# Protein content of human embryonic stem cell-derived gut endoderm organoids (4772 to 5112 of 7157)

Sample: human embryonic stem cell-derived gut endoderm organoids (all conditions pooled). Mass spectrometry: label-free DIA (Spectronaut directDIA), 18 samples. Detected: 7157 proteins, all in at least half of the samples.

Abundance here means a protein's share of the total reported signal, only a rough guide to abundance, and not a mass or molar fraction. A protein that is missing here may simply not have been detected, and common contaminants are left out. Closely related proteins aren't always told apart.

4772. PNISR (Arginine/serine-rich protein PNISR) [10 ppm]
4773. WDR19 (WD repeat-containing protein 19) [10 ppm]
4774. SATB1 (DNA-binding protein SATB1) [9.9 ppm, seen in 17 of 18]
4775. UTP3 (Something about silencing protein 10) [9.9 ppm]
4776. TM2D3 (TM2 domain-containing protein 3) [9.9 ppm]
4777. IHH (Indian hedgehog protein) [9.9 ppm]
4778. IFT172 (Intraflagellar transport protein 172 homolog) [9.9 ppm]
4779. SMC6 (Structural maintenance of chromosomes protein 6) [9.9 ppm]
4780. GHDC (GH3 domain-containing protein) [9.9 ppm]
4781. DYNC2LI1 (Cytoplasmic dynein 2 light intermediate chain 1) [9.9 ppm]
4782. SVIL (Supervillin) [9.9 ppm]
4783. SLC2A6 (Solute carrier family 2, facilitated glucose transporter member 6) [9.9 ppm, seen in 16 of 18]
4784. TRABD (TraB domain-containing protein) [9.9 ppm]
4785. TUBGCP4 (Gamma-tubulin complex component 4) [9.9 ppm]
4786. INTS10 (Integrator complex subunit 10) [9.9 ppm]
4787. GOLT1B (Vesicle transport protein GOT1B) [9.9 ppm]
4788. NSRP1 (Nuclear speckle splicing regulatory protein 1) [9.9 ppm]
4789. SPG21 (Maspardin) [9.9 ppm]
4790. EFCAB14 (EF-hand calcium-binding domain-containing protein 14) [9.9 ppm]
4791. MEGF8 (Multiple epidermal growth factor-like domains protein 8) [9.9 ppm]
4792. ALG5 (Dolichyl-phosphate beta-glucosyltransferase) [9.9 ppm]
4793. ZSCAN18 (Zinc finger and SCAN domain-containing protein 18) [9.9 ppm]
4794. CYP2U1 (Cytochrome P450 2U1) [9.8 ppm]
4795. SIKE1 (Suppressor of IKBKE 1) [9.8 ppm]
4796. IDUA (Alpha-L-iduronidase) [9.8 ppm]
4797. ARAF (Serine/threonine-protein kinase A-Raf) [9.8 ppm]
4798. PEX7 (Peroxisomal targeting signal 2 receptor) [9.8 ppm]
4799. COPS7A (COP9 signalosome complex subunit 7a) [9.8 ppm, seen in 17 of 18]
4800. ZNF346 (Isoform of Q9UL40, U1-type domain-containing protein) [9.8 ppm]
4801. ZNF358 (Zinc finger protein 358) [9.8 ppm]
4802. HIRA (Protein HIRA) [9.8 ppm]
4803. NFATC2IP (NFATC2-interacting protein) [9.8 ppm]
4804. ZFY (Zinc finger Y-chromosomal protein) [9.8 ppm]
4805. PTPRM (Receptor-type tyrosine-protein phosphatase mu) [9.8 ppm]
4806. CDV3 (Protein CDV3 homolog) [9.8 ppm]
4807. VTI1A (Vesicle transport through interaction with t-SNAREs homolog 1A) [9.8 ppm]
4808. CXXC1 (CXXC-type zinc finger protein 1) [9.8 ppm]
4809. PROSER1 (Proline and serine-rich protein 1) [9.8 ppm]
4810. WIPI2 (WD repeat domain phosphoinositide-interacting protein 2) [9.8 ppm]
4811. MRPL46 (Large ribosomal subunit protein mL46) [9.8 ppm]
4812. ING5 (Inhibitor of growth protein 5) [9.8 ppm]
4813. FOXRED1 (FAD-dependent oxidoreductase domain-containing protein 1) [9.8 ppm]
4814. PALLD (Palladin) [9.8 ppm]
4815. PAIP2B (Polyadenylate-binding protein-interacting protein 2B) [9.8 ppm]
4816. H6PD (GDH/6PGL endoplasmic bifunctional protein) [9.8 ppm]
4817. HSPA4L (Heat shock 70 kDa protein 4L) [9.8 ppm]
4818. URM1 (Ubiquitin-related modifier 1) [9.7 ppm]
4819. HEATR5B (HEAT repeat-containing protein 5B) [9.7 ppm]
4820. RAB3D (Ras-related protein Rab-3D) [9.7 ppm]
4821. SCRN2 (Secernin-2) [9.7 ppm]
4822. EPC1 (Enhancer of polycomb homolog 1) [9.7 ppm]
4823. SEMA6A (Semaphorin-6A) [9.7 ppm]
4824. ETFDH (Electron transfer flavoprotein-ubiquinone oxidoreductase, mitochondrial) [9.7 ppm]
4825. PPAN (Suppressor of SWI4 1 homolog) [9.7 ppm]
4826. KIF1C (Kinesin-like protein KIF1C) [9.7 ppm]
4827. PTPN2 (Tyrosine-protein phosphatase non-receptor type 2) [9.7 ppm]
4828. COL5A1 (Collagen alpha-1(V) chain) [9.7 ppm]
4829. DERL2 (Derlin-2) [9.7 ppm]
4830. ZNF195 (Zinc finger protein 195) [9.7 ppm]
4831. RSBN1 (Lysine-specific demethylase 9) [9.7 ppm]
4832. RPUSD3 (Mitochondrial mRNA pseudouridine synthase RPUSD3) [9.7 ppm]
4833. TMEM161A (Transmembrane protein 161A) [9.7 ppm]
4834. ERG28 (Ergosterol biosynthetic protein 28 homolog) [9.7 ppm]
4835. CCDC91 (Coiled-coil domain-containing protein 91) [9.7 ppm]
4836. STK11IP (Serine/threonine-protein kinase 11-interacting protein) [9.7 ppm]
4837. PISD (Phosphatidylserine decarboxylase proenzyme, mitochondrial) [9.7 ppm]
4838. KHDC4 (KH homology domain-containing protein 4) [9.7 ppm]
4839. ZNF316 (Zinc finger protein 316) [9.7 ppm]
4840. RUFY2 (RUN and FYVE domain-containing protein 2) [9.7 ppm]
4841. PPP3R1 (Calcineurin subunit B type 1) [9.7 ppm]
4842. KIF13B (Kinesin-like protein KIF13B) [9.7 ppm]
4843. LIMD1 (LIM domain-containing protein 1) [9.7 ppm]
4844. DPPA4 (Developmental pluripotency-associated protein 4) [9.7 ppm]
4845. ZNF143 (Zinc finger protein 143) [9.7 ppm]
4846. KDM8 (Bifunctional peptidase and arginyl-hydroxylase JMJD5) [9.7 ppm]
4847. PRR14L (Protein PRR14L) [9.6 ppm]
4848. TRIM5 (Tripartite motif-containing protein 5) [9.6 ppm]
4849. GGPS1 (Geranylgeranyl pyrophosphate synthase) [9.6 ppm]
4850. TRMT11 (tRNA (guanine(10)-N(2))-methyltransferase TRMT11) [9.6 ppm]
4851. ZFAND1 (AN1-type zinc finger protein 1) [9.6 ppm]
4852. RHBDD3 (Rhomboid domain-containing protein 3) [9.6 ppm]
4853. CARMIL2 (Capping protein, Arp2/3 and myosin-I linker protein 2) [9.6 ppm]
4854. TLE2 (Transducin-like enhancer protein 2) [9.6 ppm]
4855. MRPS11 (Small ribosomal subunit protein uS11m) [9.6 ppm]
4856. CNOT7 (CCR4-NOT transcription complex subunit 7) [9.6 ppm]
4857. ARHGEF19 (Rho guanine nucleotide exchange factor 19) [9.6 ppm]
4858. CEP135 (Centrosomal protein of 135 kDa) [9.6 ppm]
4859. SMARCAL1 (SWI/SNF-related matrix-associated actin-dependent regulator of chromatin subfamily A-like protein 1) [9.6 ppm]
4860. ARHGEF10 (Rho guanine nucleotide exchange factor 10) [9.6 ppm]
4861. ENPP2 (Autotaxin) [9.6 ppm]
4862. DPH2 (2-(3-amino-3-carboxypropyl)histidine synthase subunit 2) [9.6 ppm]
4863. RASSF10 (Ras association domain-containing protein 10) [9.6 ppm]
4864. FHL1 (Four and a half LIM domains protein 1) [9.6 ppm]
4865. PHC1 (Polyhomeotic-like protein 1) [9.6 ppm]
4866. RIPOR1 (Rho family-interacting cell polarization regulator 1) [9.6 ppm]
4867. UBXN6 (UBX domain-containing protein 6) [9.6 ppm]
4868. SEPTIN3 (Neuronal-specific septin-3) [9.6 ppm]
4869. FOXJ3 (Forkhead box protein J3) [9.6 ppm]
4870. PIK3R1 (Phosphatidylinositol 3-kinase regulatory subunit alpha) [9.6 ppm]
4871. ESS2 (Splicing factor ESS-2 homolog) [9.5 ppm]
4872. RBPJ (Recombining binding protein suppressor of hairless) [9.5 ppm]
4873. HHEX (Hematopoietically-expressed homeobox protein HHEX) [9.5 ppm]
4874. TRIM11 (E3 ubiquitin-protein ligase TRIM11) [9.5 ppm]
4875. NR2F6 (Nuclear receptor subfamily 2 group F member 6) [9.5 ppm]
4876. ZNF771 (Zinc finger protein 771) [9.5 ppm]
4877. CHDH (Choline dehydrogenase, mitochondrial) [9.5 ppm]
4878. PAFAH2 (Platelet-activating factor acetylhydrolase 2, cytoplasmic) [9.5 ppm]
4879. STX6 (Syntaxin-6) [9.5 ppm]
4880. RHOG (Rho-related GTP-binding protein RhoG) [9.5 ppm]
4881. SIN3B (Paired amphipathic helix protein Sin3b) [9.5 ppm]
4882. GGT7 (Glutathione hydrolase 7) [9.5 ppm]
4883. MRPL27 (Large ribosomal subunit protein bL27m) [9.5 ppm]
4884. AKR1C3 (Aldo-keto reductase family 1 member C3) [9.5 ppm]
4885. TBC1D22A (TBC1 domain family member 22A) [9.5 ppm]
4886. PRKCZ (Protein kinase C zeta type) [9.5 ppm]
4887. PTGIS (Prostacyclin synthase) [9.5 ppm]
4888. NDUFB9 (NADH dehydrogenase [ubiquinone] 1 beta subcomplex subunit 9) [9.5 ppm]
4889. RFT1 (Man(5)GlcNAc(2)-PP-dolichol translocation protein RFT1) [9.5 ppm]
4890. HSF1 (Heat shock factor protein 1) [9.5 ppm]
4891. TOR1A (Torsin-1A) [9.5 ppm]
4892. TTC3 (E3 ubiquitin-protein ligase TTC3) [9.5 ppm, seen in 17 of 18]
4893. DHX35 (Probable ATP-dependent RNA helicase DHX35) [9.5 ppm]
4894. CHST9 (Carbohydrate sulfotransferase 9) [9.5 ppm]
4895. ZNF765 (Zinc finger protein 765) [9.5 ppm]
4896. COG2 (Conserved oligomeric Golgi complex subunit 2) [9.5 ppm]
4897. PTDSS1 (Phosphatidylserine synthase 1) [9.5 ppm]
4898. B3GAT3 (Galactosylgalactosylxylosylprotein 3-beta-glucuronosyltransferase 3) [9.5 ppm]
4899. NIPSNAP3A (Protein NipSnap homolog 3A) [9.4 ppm]
4900. PARS2 (Probable proline--tRNA ligase, mitochondrial) [9.4 ppm]
4901. BORCS7 (BLOC-1-related complex subunit 7) [9.4 ppm]
4902. ELAVL2 (Isoform of Q12926, RRM domain-containing protein) [9.4 ppm, seen in 17 of 18]
4903. DGCR8 (Microprocessor complex subunit DGCR8) [9.4 ppm]
4904. PCGF3 (Polycomb group RING finger protein 3) [9.4 ppm]
4905. PIGU (GPI-anchor transamidase component PIGU) [9.4 ppm]
4906. AURKA (Aurora kinase A) [9.4 ppm]
4907. ARPIN (Arpin) [9.4 ppm]
4908. COG8 (Conserved oligomeric Golgi complex subunit 8) [9.4 ppm]
4909. GPCPD1 (Glycerophosphocholine phosphodiesterase GPCPD1) [9.4 ppm]
4910. WDR81 (WD repeat-containing protein 81) [9.4 ppm]
4911. CDC27 (Cell division cycle protein 27 homolog) [9.4 ppm]
4912. ACAD11 (Acyl-CoA dehydrogenase family member 11) [9.4 ppm]
4913. TRIM32 (E3 ubiquitin-protein ligase TRIM32) [9.4 ppm]
4914. MACO1 (Macoilin) [9.4 ppm]
4915. PAPSS2 (Bifunctional 3'-phosphoadenosine 5'-phosphosulfate synthase 2) [9.4 ppm]
4916. DAPK1 (Death-associated protein kinase 1) [9.4 ppm]
4917. INO80E (INO80 complex subunit E) [9.4 ppm, seen in 17 of 18]
4918. FAM83H (Protein FAM83H) [9.3 ppm]
4919. WRAP53 (Telomerase Cajal body protein 1) [9.3 ppm, seen in 16 of 18]
4920. TRIM4 (E3 ubiquitin-protein ligase TRIM4) [9.3 ppm, seen in 17 of 18]
4921. DCBLD2 (Discoidin, CUB and LCCL domain-containing protein 2) [9.3 ppm]
4922. GREB1L (GREB1-like protein) [9.3 ppm]
4923. CCNT2 (Cyclin-T2) [9.3 ppm]
4924. PATZ1 (POZ-, AT hook-, and zinc finger-containing protein 1) [9.3 ppm]
4925. LTN1 (E3 ubiquitin-protein ligase listerin) [9.3 ppm]
4926. CTBS (Di-N-acetylchitobiase) [9.3 ppm]
4927. SPRYD4 (SPRY domain-containing protein 4) [9.3 ppm]
4928. KATNA1 (Katanin p60 ATPase-containing subunit A1) [9.3 ppm]
4929. CRACD (Capping protein-inhibiting regulator of actin dynamics) [9.3 ppm]
4930. RASSF8 (Ras association domain-containing protein 8) [9.3 ppm]
4931. UBR1 (E3 ubiquitin-protein ligase UBR1) [9.3 ppm]
4932. CCNA2 (Cyclin-A2) [9.3 ppm]
4933. LIMK1 (LIM domain kinase 1) [9.3 ppm]
4934. SNAP47 (Synaptosomal-associated protein 47) [9.3 ppm]
4935. SORCS1 (VPS10 domain-containing receptor SorCS1) [9.3 ppm]
4936. PANK1 (Pantothenate kinase 1) [9.2 ppm]
4937. PPP1R9B (Neurabin-2) [9.2 ppm]
4938. EMILIN3 (EMILIN-3) [9.2 ppm]
4939. ERICH1 (Glutamate-rich protein 1) [9.2 ppm]
4940. VSNL1 (Visinin-like protein 1) [9.2 ppm]
4941. UBN2 (Ubinuclein-2) [9.2 ppm]
4942. NCOA1 (Nuclear receptor coactivator 1) [9.2 ppm]
4943. AGPAT5 (1-acyl-sn-glycerol-3-phosphate acyltransferase epsilon) [9.2 ppm]
4944. EXD2 (Exonuclease 3'-5' domain-containing protein 2) [9.2 ppm]
4945. KIFAP3 (Kinesin-associated protein 3) [9.2 ppm]
4946. STX10 (Syntaxin-10) [9.2 ppm, seen in 16 of 18]
4947. STAT5B (Signal transducer and activator of transcription 5B) [9.2 ppm]
4948. MTMR1 (Phosphatidylinositol-3-phosphate phosphatase MTMR1) [9.2 ppm]
4949. AFF1 (AF4/FMR2 family member 1) [9.2 ppm]
4950. ATXN1L (Ataxin-1-like) [9.2 ppm]
4951. SLC12A4 (Solute carrier family 12 member 4) [9.2 ppm]
4952. RAB4B (Isoform of P61018, Ras-related protein Rab-4B) [9.2 ppm]
4953. NFATC3 (Nuclear factor of activated T-cells, cytoplasmic 3) [9.2 ppm, seen in 16 of 18]
4954. POLR1E (DNA-directed RNA polymerase I subunit RPA49) [9.2 ppm]
4955. TNIP1 (TNFAIP3-interacting protein 1) [9.2 ppm, seen in 16 of 18]
4956. MTFP1 (Mitochondrial fission process protein 1) [9.2 ppm]
4957. IGLON5 (IgLON family member 5) [9.2 ppm]
4958. INTS8 (Integrator complex subunit 8) [9.2 ppm]
4959. NNT (NAD(P) transhydrogenase, mitochondrial) [9.2 ppm]
4960. CMSS1 (Protein CMSS1) [9.1 ppm]
4961. CACHD1 (VWFA and cache domain-containing protein 1) [9.1 ppm]
4962. PIK3R2 (Phosphatidylinositol 3-kinase regulatory subunit beta) [9.1 ppm]
4963. POLE2 (DNA polymerase epsilon subunit 2) [9.1 ppm]
4964. ADAM28 (Disintegrin and metalloproteinase domain-containing protein 28) [9.1 ppm]
4965. MOSPD2 (Motile sperm domain-containing protein 2) [9.1 ppm]
4966. SNX18 (Sorting nexin-18) [9.1 ppm]
4967. CCDC51 (Mitochondrial potassium channel) [9.1 ppm]
4968. CECR2 (Chromatin remodeling regulator CECR2) [9.1 ppm]
4969. CDK8 (Cyclin-dependent kinase 8) [9.1 ppm]
4970. ADGRG6 (Adhesion G-protein coupled receptor G6) [9.1 ppm]
4971. ERGIC2 (Endoplasmic reticulum-Golgi intermediate compartment protein 2) [9.1 ppm]
4972. BPGM (Bisphosphoglycerate mutase) [9.1 ppm, seen in 17 of 18]
4973. RAB27A (Ras-related protein Rab-27A) [9.1 ppm]
4974. MSL1 (Male-specific lethal 1 homolog) [9.1 ppm, seen in 17 of 18]
4975. ORC6 (Origin recognition complex subunit 6) [9.1 ppm]
4976. ATP11A (Phospholipid-transporting ATPase IH) [9.1 ppm]
4977. BANP (Protein BANP) [9.1 ppm]
4978. MGME1 (Mitochondrial genome maintenance exonuclease 1) [9 ppm]
4979. DDX49 (Probable ATP-dependent RNA helicase DDX49) [9 ppm]
4980. CCDC97 (Coiled-coil domain-containing protein 97) [9 ppm]
4981. DNTTIP1 (Deoxynucleotidyltransferase terminal-interacting protein 1) [9 ppm, seen in 17 of 18]
4982. VRK2 (Serine/threonine-protein kinase VRK2) [9 ppm]
4983. PSMG3 (Proteasome assembly chaperone 3) [9 ppm]
4984. COIL (Coilin) [9 ppm]
4985. DCUN1D4 (DCN1-like protein 4) [9 ppm, seen in 17 of 18]
4986. BAIAP2L1 (BAR/IMD domain-containing adapter protein 2-like 1) [9 ppm]
4987. SENP1 (Sentrin-specific protease 1) [9 ppm]
4988. CDC42EP1 (Cdc42 effector protein 1) [9 ppm]
4989. FIZ1 (Flt3-interacting zinc finger protein 1) [9 ppm]
4990. OXNAD1 (Oxidoreductase NAD-binding domain-containing protein 1) [9 ppm]
4991. ANO8 (Anoctamin-8) [9 ppm]
4992. NSD1 (Histone-lysine N-methyltransferase, H3 lysine-36 specific) [9 ppm]
4993. B3GALT6 (Beta-1,3-galactosyltransferase 6) [9 ppm]
4994. VIRMA (Protein virilizer homolog) [9 ppm]
4995. ZNF532 (Zinc finger protein 532) [9 ppm]
4996. KAT8 (Histone acetyltransferase KAT8) [9 ppm]
4997. PRMT9 (Protein arginine N-methyltransferase 9) [9 ppm]
4998. D2HGDH (D-2-hydroxyglutarate dehydrogenase, mitochondrial) [9 ppm, seen in 16 of 18]
4999. OBI1 (ORC ubiquitin ligase 1) [8.9 ppm]
5000. AK6 (Adenylate kinase isoenzyme 6) [8.9 ppm]
5001. SV2A (Synaptic vesicle glycoprotein 2A) [8.9 ppm]
5002. KCNK1 (Potassium channel subfamily K member 1) [8.9 ppm, seen in 17 of 18]
5003. RALGAPB (Ral GTPase-activating protein subunit beta) [8.9 ppm]
5004. TYW1 (S-adenosyl-L-methionine-dependent tRNA 4-demethylwyosine synthase TYW1) [8.9 ppm]
5005. HELZ2 (3'-5' exoribonuclease HELZ2) [8.9 ppm]
5006. TAMM41 (Phosphatidate cytidylyltransferase, mitochondrial) [8.9 ppm]
5007. ZNF417 (Zinc finger protein 417) [8.9 ppm]
5008. REXO2 (Oligoribonuclease, mitochondrial) [8.9 ppm]
5009. ZDHHC13 (Palmitoyltransferase ZDHHC13) [8.9 ppm]
5010. PHYHD1 (Phytanoyl-CoA dioxygenase domain-containing protein 1) [8.9 ppm]
5011. PSMC3IP (Homologous-pairing protein 2 homolog) [8.9 ppm]
5012. TCTN2 (Tectonic-2) [8.9 ppm]
5013. FLCN (Folliculin) [8.9 ppm]
5014. VPS53 (Vacuolar protein sorting-associated protein 53 homolog) [8.9 ppm]
5015. FGFR1OP2 (FGFR1 oncogene partner 2) [8.9 ppm]
5016. MITF (Microphthalmia-associated transcription factor) [8.9 ppm, seen in 16 of 18]
5017. EFS (Embryonal Fyn-associated substrate) [8.9 ppm, seen in 15 of 18]
5018. RFXANK (DNA-binding protein RFXANK) [8.9 ppm, seen in 17 of 18]
5019. TRIO (Triple functional domain protein) [8.9 ppm]
5020. RBM45 (RNA-binding protein 45) [8.9 ppm]
5021. WRN (Bifunctional 3'-5' exonuclease/ATP-dependent helicase WRN) [8.9 ppm]
5022. FGF13 (Fibroblast growth factor 13) [8.9 ppm, seen in 17 of 18]
5023. CLK3 (Dual specificity protein kinase CLK3) [8.9 ppm]
5024. TBC1D22B (TBC1 domain family member 22B) [8.9 ppm]
5025. F8A1 (40-kDa huntingtin-associated protein) [8.9 ppm]
5026. SIPA1L1 (Signal-induced proliferation-associated 1-like protein 1) [8.8 ppm]
5027. TTN (Titin) [8.8 ppm, seen in 17 of 18]
5028. FXYD6 (FXYD domain-containing ion transport regulator 6) [8.8 ppm, seen in 17 of 18]
5029. ZNF512 (Zinc finger protein 512) [8.8 ppm]
5030. NMT1 (Glycylpeptide N-tetradecanoyltransferase 1) [8.8 ppm]
5031. DHRS11 (Dehydrogenase/reductase SDR family member 11) [8.8 ppm]
5032. RNPC3 (RNA-binding region-containing protein 3) [8.8 ppm]
5033. MYO9B (Unconventional myosin-IXb) [8.8 ppm]
5034. FECH (Ferrochelatase, mitochondrial) [8.8 ppm, seen in 16 of 18]
5035. NCAM1 (Neural cell adhesion molecule 1) [8.8 ppm, seen in 16 of 18]
5036. MYO1D (Unconventional myosin-Id) [8.8 ppm]
5037. STXBP5 (Syntaxin-binding protein 5) [8.8 ppm]
5038. ATF7 (Cyclic AMP-dependent transcription factor ATF-7) [8.8 ppm]
5039. ZNF493 (Zinc finger protein 493) [8.8 ppm]
5040. TRIM59/IFT80 (Tripartite motif-containing protein 59) [8.8 ppm]
5041. CIC (Isoform of Q96RK0, HMG box domain-containing protein) [8.8 ppm]
5042. GTF2H2C (Isoform of Q13888, VWFA domain-containing protein) [8.8 ppm]
5043. ARHGAP32 (Rho GTPase-activating protein 32) [8.8 ppm]
5044. PWWP3A (PWWP domain-containing DNA repair factor 3A) [8.8 ppm]
5045. TSEN34 (tRNA-splicing endonuclease subunit Sen34) [8.8 ppm]
5046. ATG2B (Autophagy-related protein 2 homolog B) [8.8 ppm]
5047. CCDC92 (Coiled-coil domain-containing protein 92) [8.8 ppm]
5048. LANCL2 (LanC-like protein 2) [8.8 ppm]
5049. MID1IP1 (Mid1-interacting protein 1) [8.8 ppm]
5050. MAP2K7 (Dual specificity mitogen-activated protein kinase kinase 7) [8.8 ppm]
5051. NFS1 (Cysteine desulfurase) [8.8 ppm]
5052. ERBIN (Erbin) [8.8 ppm]
5053. CDK4 (Cyclin-dependent kinase 4) [8.8 ppm]
5054. NUBPL (Iron-sulfur cluster transfer protein NUBPL) [8.8 ppm]
5055. CHD3 (Chromodomain-helicase-DNA-binding protein 3) [8.7 ppm]
5056. GLRX2 (Glutaredoxin-2, mitochondrial) [8.7 ppm]
5057. ABCA1 (Phospholipid-transporting ATPase ABCA1) [8.7 ppm]
5058. SYAP1 (Synapse-associated protein 1) [8.7 ppm]
5059. BNIP1 (Vesicle transport protein SEC20) [8.7 ppm]
5060. AP4M1 (AP-4 complex subunit mu-1) [8.7 ppm, seen in 16 of 18]
5061. MFHAS1 (Malignant fibrous histiocytoma-amplified sequence 1) [8.7 ppm]
5062. ZNF121 (Zinc finger protein 121) [8.7 ppm]
5063. PLSCR1 (Phospholipid scramblase 1) [8.7 ppm]
5064. PHAF1 (Phagosome assembly factor 1) [8.7 ppm]
5065. MTHFR (Methylenetetrahydrofolate reductase (NADPH)) [8.7 ppm]
5066. ENPP1 (Ectonucleotide pyrophosphatase/phosphodiesterase family member 1) [8.7 ppm]
5067. KDM4B (Lysine-specific demethylase 4B) [8.7 ppm]
5068. PPIP5K2 (Inositol hexakisphosphate and diphosphoinositol-pentakisphosphate kinase 2) [8.7 ppm]
5069. TMEM128 (Transmembrane protein 128) [8.7 ppm]
5070. KCTD15 (BTB/POZ domain-containing protein KCTD15) [8.7 ppm]
5071. ZNF446 (Zinc finger protein 446) [8.7 ppm]
5072. NOM1 (Nucleolar MIF4G domain-containing protein 1) [8.7 ppm]
5073. OXCT1 (Succinyl-CoA:3-ketoacid coenzyme A transferase 1, mitochondrial) [8.7 ppm]
5074. DCP1B (mRNA-decapping enzyme 1B) [8.7 ppm, seen in 17 of 18]
5075. PCDHB2 (Protocadherin beta-2) [8.7 ppm]
5076. VPS39 (Vam6/Vps39-like protein) [8.7 ppm]
5077. KBTBD11 (Kelch repeat and BTB domain-containing protein 11) [8.7 ppm]
5078. GLS (Glutaminase kidney isoform, mitochondrial) [8.7 ppm]
5079. BNIP2 (BCL2/adenovirus E1B 19 kDa protein-interacting protein 2) [8.7 ppm]
5080. MLYCD (Malonyl-CoA decarboxylase, mitochondrial) [8.7 ppm]
5081. INCENP (Inner centromere protein) [8.6 ppm]
5082. SYTL5 (Synaptotagmin-like protein 5) [8.6 ppm]
5083. COMMD2 (COMM domain-containing protein 2) [8.6 ppm]
5084. SLC38A9 (Neutral amino acid transporter 9) [8.6 ppm, seen in 16 of 18]
5085. FHIP2A (FHF complex subunit HOOK interacting protein 2A) [8.6 ppm]
5086. RNF31 (E3 ubiquitin-protein ligase RNF31) [8.6 ppm]
5087. RAB31 (Ras-related protein Rab-31) [8.6 ppm]
5088. PLCH1 (1-phosphatidylinositol 4,5-bisphosphate phosphodiesterase eta-1) [8.6 ppm]
5089. USP43 (Ubiquitin carboxyl-terminal hydrolase 43) [8.6 ppm]
5090. TMEM245 (Transmembrane protein 245) [8.6 ppm]
5091. CCDC88A (Girdin) [8.6 ppm]
5092. ITFG1 (T-cell immunomodulatory protein) [8.6 ppm]
5093. MRM3 (rRNA methyltransferase 3, mitochondrial) [8.6 ppm]
5094. CRIP1 (Cysteine-rich protein 1) [8.6 ppm]
5095. CAMK1 (Calcium/calmodulin-dependent protein kinase type 1) [8.6 ppm]
5096. USP34 (Ubiquitin carboxyl-terminal hydrolase 34) [8.6 ppm]
5097. FNDC3A (Fibronectin type-III domain-containing protein 3A) [8.6 ppm]
5098. KLF3 (Krueppel-like factor 3) [8.6 ppm]
5099. GCOM1 (GCOM1 readthrough, GRINL1A combined protein 15) [8.6 ppm]
5100. MKNK2 (MAP kinase-interacting serine/threonine-protein kinase 2) [8.6 ppm, seen in 16 of 18]
5101. CDK5RAP2 (CDK5 regulatory subunit-associated protein 2) [8.6 ppm]
5102. ZBTB39 (Zinc finger and BTB domain-containing protein 39) [8.6 ppm]
5103. PCMTD2 (Protein-L-isoaspartate O-methyltransferase domain-containing protein 2) [8.6 ppm]
5104. TPRG1L (Tumor protein p63-regulated gene 1-like protein) [8.6 ppm]
5105. GALNT12 (Polypeptide N-acetylgalactosaminyltransferase 12) [8.6 ppm]
5106. MAFG (Transcription factor MafG) [8.6 ppm, seen in 17 of 18]
5107. NGLY1 (Peptide-N(4)-(N-acetyl-beta-glucosaminyl)asparagine amidase) [8.6 ppm]
5108. WDFY3 (WD repeat and FYVE domain-containing protein 3) [8.5 ppm]
5109. CARS2 (Probable cysteine--tRNA ligase, mitochondrial) [8.5 ppm]
5110. RAPGEF6 (Rap guanine nucleotide exchange factor 6) [8.5 ppm]
5111. POMGNT2 (Protein O-linked-mannose beta-1,4-N-acetylglucosaminyltransferase 2) [8.5 ppm]
5112. CDC42BPG (Serine/threonine-protein kinase MRCK gamma) [8.5 ppm]